Title: N-Acetylglucosaminitol

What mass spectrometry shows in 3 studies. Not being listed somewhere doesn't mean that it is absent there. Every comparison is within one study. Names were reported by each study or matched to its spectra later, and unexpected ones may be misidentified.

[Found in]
• liver (Mus musculus)	1 study
• macrophages (Mus musculus)	1 study
• cultured cells (Trypanosoma brucei brucei)	1 study

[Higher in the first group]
• cultured bloodstream-form Trypanosoma brucei brucei strain 427 cells; MIPS15 (1 µM, 5 h) vs DMSO: 1.6x (n=4)